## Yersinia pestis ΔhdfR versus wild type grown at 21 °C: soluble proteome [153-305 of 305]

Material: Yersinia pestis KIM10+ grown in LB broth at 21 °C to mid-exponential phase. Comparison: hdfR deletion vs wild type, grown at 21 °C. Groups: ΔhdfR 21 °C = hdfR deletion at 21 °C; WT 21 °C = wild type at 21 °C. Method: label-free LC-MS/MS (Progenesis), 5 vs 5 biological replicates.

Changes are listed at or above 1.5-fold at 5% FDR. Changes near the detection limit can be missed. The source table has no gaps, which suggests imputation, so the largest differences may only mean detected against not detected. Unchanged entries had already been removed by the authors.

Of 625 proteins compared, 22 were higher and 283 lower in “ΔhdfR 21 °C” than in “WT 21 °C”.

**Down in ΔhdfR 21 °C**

| Gene | Description | Factor | Consistent replicates |
| --- | --- | --- | --- |
| uxaB | Altronate oxidoreductase | 1.7-fold | 5/5 |
| y2315 | Uncharacterized protein | 1.7-fold | 5/5 |
| cysK | Cysteine synthase A | 1.7-fold | 5/5 |
| mukF | Chromosome partition protein MukF | 1.7-fold | 5/5 |
| rep | ATP-dependent DNA helicase Rep | 1.7-fold | 5/5 |
| ureC | Urease subunit alpha | 1.7-fold | 5/5 |
| aroE2 | Putative shikimate 5-dehydrogenase | 1.7-fold | 5/5 |
| rbsB9 | D-ribose-binding periplasmic protein of ABC transporter | 1.6-fold | 5/5 |
| leuB | 3-isopropylmalate dehydrogenase | 1.6-fold | 5/5 |
| wcaG4 | Putative enzyme of sugar metabolism | 1.6-fold | 5/5 |
| rpoD | RNA polymerase sigma factor RpoD | 1.6-fold | 5/5 |
| uup3 | Putative ATP-binding component of ABC transport system | 1.6-fold | 5/5 |
| fimC6 | Fimbrial chaperone protein | 1.6-fold | 5/5 |
| aroA | 3-phosphoshikimate 1-carboxyvinyltransferase | 1.6-fold | 5/5 |
| zipA | Cell division protein ZipA | 1.6-fold | 5/5 |
| mepA | Penicillin-insensitive murein endopeptidase | 1.6-fold | 5/5 |
| pheT | Phenylalanine--tRNA ligase beta subunit | 1.6-fold | 5/5 |
| fliY | Cystine ABC transporter substrate-binding protein | 1.6-fold | 5/5 |
| aroG | 3-deoxy-D-arabinoheptulosonate-7-phosphate synthase | 1.6-fold | 5/5 |
| katG | Catalase-peroxidase | 1.6-fold | 5/5 |
| frdB | Fumarate reductase iron-sulfur protein | 1.6-fold | 5/5 |
| y3499 | Alcohol dehydrogenase | 1.6-fold | 5/5 |
| y2193 | Uncharacterized protein | 1.6-fold | 5/5 |
| glsA2 | Glutaminase 2 | 1.6-fold | 5/5 |
| dxr | 1-deoxy-D-xylulose 5-phosphate reductoisomerase | 1.6-fold | 5/5 |
| pth | Peptidyl-tRNA hydrolase | 1.6-fold | 5/5 |
| repA | Putative replication protein A | 1.6-fold | 5/5 |
| rsuA | Ribosomal small subunit pseudouridine synthase A | 1.6-fold | 5/5 |
| lldD | L-lactate dehydrogenase | 1.6-fold | 5/5 |
| grcA | Autonomous glycyl radical cofactor | 1.6-fold | 5/5 |
| secD | Protein secretion, membrane protein | 1.6-fold | 5/5 |
| putA | Proline dehydrogenase, P5C dehydrogenase | 1.6-fold | 5/5 |
| asd | Aspartate-semialdehyde dehydrogenase | 1.6-fold | 5/5 |
| seqA | Negative modulator of initiation of replication | 1.6-fold | 5/5 |
| dfp | Coenzyme A biosynthesis bifunctional protein CoaBC | 1.6-fold | 5/5 |
| YPO2037 | Probable phosphatase YPO2037/y2275/YP_1880 | 1.6-fold | 5/5 |
| leuA | 2-isopropylmalate synthase | 1.6-fold | 5/5 |
| hldD | ADP-L-glycero-D-manno-heptose-6-epimerase | 1.6-fold | 5/5 |
| ispE | 4-diphosphocytidyl-2-C-methyl-D-erythritol kinase | 1.6-fold | 5/5 |
| y2136 | DUF1471 domain-containing protein | 1.6-fold | 5/5 |
| ispA | (2E,6E)-farnesyl diphosphate synthase | 1.6-fold | 5/5 |
| rimM | Ribosome maturation factor RimM | 1.6-fold | 5/5 |
| y1613 | Putative phosphoesterase | 1.6-fold | 5/5 |
| rbsB13 | Autoinducer 2 ABC transporter substrate-binding protein | 1.6-fold | 5/5 |
| metL | Aspartokinase II and homoserine dehydrogenase II | 1.6-fold | 5/5 |
| lpxA | Acyl-[acyl-carrier-protein]--UDP-N-acetylglucosamine O-acyltransferase | 1.6-fold | 5/5 |
| aroF | Phospho-2-dehydro-3-deoxyheptonate aldolase | 1.6-fold | 5/5 |
| ureG | Urease accessory protein UreG | 1.6-fold | 5/5 |
| tmk | Thymidylate kinase | 1.6-fold | 5/5 |
| glnH | Glutamine ABC transporter substrate-binding protein GlnH | 1.6-fold | 5/5 |
| trpA | Tryptophan synthase alpha chain | 1.6-fold | 5/5 |
| aspA | Aspartate ammonia-lyase (Aspartase) | 1.6-fold | 5/5 |
| rfaF | ADP-heptose--LPS heptosyltransferase II | 1.6-fold | 5/5 |
| thiL | Thiamin-monophosphate kinase | 1.6-fold | 5/5 |
| purE | 5-(Carboxyamino)imidazole ribonucleotide mutase | 1.6-fold | 5/5 |
| hisB | Histidine biosynthesis bifunctional protein HisB | 1.6-fold | 5/5 |
| phoP | Transcriptional regulatory protein | 1.6-fold | 5/5 |
| smtA | tRNA 5-carboxymethoxyuridine methyltransferase | 1.6-fold | 5/5 |
| galU1 | Glucose-1-phosphate uridylyltransferase | 1.6-fold | 5/5 |
| fabD | Malonyl CoA-acyl carrier protein transacylase | 1.6-fold | 5/5 |
| gyrA | DNA gyrase subunit A | 1.6-fold | 5/5 |
| YPO2563 | UPF0304 protein YPO2563/y1624/YP_2374 | 1.6-fold | 5/5 |
| pta | Phosphate acetyltransferase | 1.6-fold | 5/5 |
| y0392 | PEP_hydrolase domain-containing protein | 1.6-fold | 5/5 |
| rpsC | Small ribosomal subunit protein uS3 | 1.6-fold | 5/5 |
| YPO3033 | UPF0178 protein YPO3033/y1450/YP_2656 | 1.6-fold | 5/5 |
| y1070 | Putative CDP-4-keto-6-deoxy-d-glucose-3-dehydrase | 1.6-fold | 5/5 |
| murD | UDP-N-acetylmuramoylalanine--D-glutamate ligase | 1.6-fold | 5/5 |
| holC | DNA polymerase III, chi subunit | 1.6-fold | 5/5 |
| radA | DNA repair protein RadA | 1.6-fold | 5/5 |
| rplX | Large ribosomal subunit protein uL24 | 1.6-fold | 5/5 |
| pssA | CDP-diacylglycerol--serine O-phosphatidyltransferase | 1.6-fold | 5/5 |
| uvrD | DNA helicase | 1.6-fold | 5/5 |
| bipA | Putative GTP-binding factor | 1.6-fold | 5/5 |
| aroH | 3-deoxy-7-phosphoheptulonate synthase | 1.6-fold | 5/5 |
| ubiC | Chorismate pyruvate-lyase | 1.6-fold | 5/5 |
| aHP1 | Glutathione peroxidase | 1.6-fold | 5/5 |
| aguB | N-carbamoylputrescine amidase | 1.6-fold | 5/5 |
| usg | Putative aspartate-semialdehyde dehydrogenase | 1.6-fold | 5/5 |
| rpiR4 | Transcriptional regulators | 1.6-fold | 5/5 |
| kdgK | 2-dehydro-3-deoxygluconokinase | 1.6-fold | 5/5 |
| surA | Chaperone SurA | 1.6-fold | 5/5 |
| hisG | ATP phosphoribosyltransferase | 1.6-fold | 5/5 |
| ispH | 4-hydroxy-3-methylbut-2-enyl diphosphate reductase | 1.6-fold | 5/5 |
| gpmI | 2,3-bisphosphoglycerate-independent phosphoglycerate mutase | 1.6-fold | 5/5 |
| hemE | Uroporphyrinogen decarboxylase | 1.6-fold | 5/5 |
| pgm | Phosphoglucomutase | 1.6-fold | 5/5 |
| wecD | dTDP-fucosamine acetyltransferase | 1.6-fold | 5/5 |
| iscU | Fe-S cluster assembly scaffold IscU | 1.6-fold | 5/5 |
| ahpC | Peroxiredoxin C | 1.6-fold | 5/5 |
| argS | Arginine--tRNA ligase | 1.6-fold | 5/5 |
| fadR | Fatty acid metabolism regulator protein | 1.6-fold | 5/5 |
| yfeA | Iron-binding protein YfeA | 1.5-fold | 5/5 |
| hxpB | Hexitol phosphatase HxpB | 1.5-fold | 5/5 |
| rluB | Ribosomal large subunit pseudouridine synthase B | 1.5-fold | 5/5 |
| dkgA/dkgB | Methylglyoxal reductase DkgA | 1.5-fold | 5/5 |
| robA | MDR efflux pump AcrAB transcriptional activator RobA | 1.5-fold | 5/5 |
| mutT3 | NTP pyrophosphohydrolases including oxidative damage repair enzymes | 1.5-fold | 5/5 |
| kdgR | DNA-binding transcriptional regulator KdgR | 1.5-fold | 5/5 |
| amn | AMP nucleosidase | 1.5-fold | 5/5 |
| y0708 | N-acetyltransferase | 1.5-fold | 5/5 |
| hemB | 5-aminolevulinate dehydratase | 1.5-fold | 5/5 |
| pdxA | 4-hydroxythreonine-4-phosphate dehydrogenase | 1.5-fold | 5/5 |
| ptsI | PEP-protein phosphotransferase system enzyme I | 1.5-fold | 5/5 |
| fabH | Beta-ketoacyl-[acyl-carrier-protein] synthase III | 1.5-fold | 5/5 |
| frdA | Fumarate reductase (Quinol) flavoprotein subunit | 1.5-fold | 5/5 |
| nagA | N-acetylglucosamine-6-phosphate deacetylase | 1.5-fold | 5/5 |
| uppS | Ditrans,polycis-undecaprenyl-diphosphate synthase ((2E,6E)-farnesyl-diphosphate specific) | 1.5-fold | 5/5 |
| epmB | EF-P beta-lysylation protein EpmB | 1.5-fold | 5/5 |
| fbaA | Class II fructose-bisphosphate aldolase | 1.5-fold | 5/5 |
| deoD | Purine nucleoside phosphorylase DeoD-type | 1.5-fold | 5/5 |
| pepB | Peptidase B | 1.5-fold | 5/5 |
| mppA | Oligopeptide ABC transporter substrate-binding protein OppA | 1.5-fold | 5/5 |
| rplM | Large ribosomal subunit protein uL13 | 1.5-fold | 5/5 |
| lysR21 | LysR family transcriptional regulator | 1.5-fold | 5/5 |
| nqrF | Na(+)-translocating NADH-quinone reductase subunit F | 1.5-fold | 5/5 |
| tar2 | Methyl-accepting chemotaxis protein | 1.5-fold | 5/5 |
| mgsA | Methylglyoxal synthase | 1.5-fold | 5/5 |
| YPO0945 | dITP/XTP pyrophosphatase | 1.5-fold | 5/5 |
| pdxJ | Pyridoxine 5'-phosphate synthase | 1.5-fold | 5/5 |
| gdhA | Glutamate dehydrogenase | 1.5-fold | 5/5 |
| serC | Phosphoserine aminotransferase | 1.5-fold | 5/5 |
| gmhA | Phosphoheptose isomerase | 1.5-fold | 5/5 |
| sbcB | Exodeoxyribonuclease I | 1.5-fold | 5/5 |
| ddl | D-alanine--D-alanine ligase | 1.5-fold | 5/5 |
| nfnB | NAD(P)H nitroreductase | 1.5-fold | 5/5 |
| nth | Endonuclease III | 1.5-fold | 5/5 |
| togB | Carbohydrate ABC transporter substrate-binding protein | 1.5-fold | 5/5 |
| argR | Arginine repressor | 1.5-fold | 5/5 |
| glgX | Glycogen debranching enzyme | 1.5-fold | 5/5 |
| rlmE | Ribosomal RNA large subunit methyltransferase E | 1.5-fold | 5/5 |
| dapF | Diaminopimelate epimerase | 1.5-fold | 5/5 |
| apt | Adenine phosphoribosyltransferase | 1.5-fold | 5/5 |
| rplN | Large ribosomal subunit protein uL14 | 1.5-fold | 5/5 |
| ldhA | Fermentative D-lactate dehydrogenase, NAD-dependent | 1.5-fold | 5/5 |
| leuC | 3-isopropylmalate dehydratase large subunit | 1.5-fold | 5/5 |
| pflA | Pyruvate formate-lyase-activating enzyme | 1.5-fold | 5/5 |
| aRA11 | Putative aldo/keto reductase | 1.5-fold | 5/5 |
| hisF | Imidazole glycerol phosphate synthase subunit HisF | 1.5-fold | 5/5 |
| terD | Putative tellurium resistance protein | 1.5-fold | 5/5 |
| manZ | PTS enzyme IID, mannose-specific | 1.5-fold | 5/5 |
| accC | Acetyl CoA carboxylase, biotin carboxylase subunit | 1.5-fold | 5/5 |
| ubiF | 2-octaprenyl-3-methyl-6-methoxy-1,4-benzoquinol hydroxylase | 1.5-fold | 5/5 |
| rpoN | RNA polymerase factor sigma-54 | 1.5-fold | 5/5 |
| y0123 | Conserved putative exported protein | 1.5-fold | 5/5 |
| manX | PTS enzyme IIAB, mannose-specific | 1.5-fold | 5/5 |
| poxB | Pyruvate dehydrogenase (Cytochrome) | 1.5-fold | 5/5 |
| serB3 | 3-phosphoserine phosphatase | 1.5-fold | 5/5 |
| nagD | HAD-IIA family hydrolase | 1.5-fold | 5/5 |
| dnaB | Replicative DNA helicase | 1.5-fold | 5/5 |
| asnB | Asparagine synthase B | 1.5-fold | 5/5 |
| ureE | Urease accessory protein UreE | 1.5-fold | 5/5 |
| crr | PTS glucose transporter subunit IIA | 1.5-fold | 5/5 |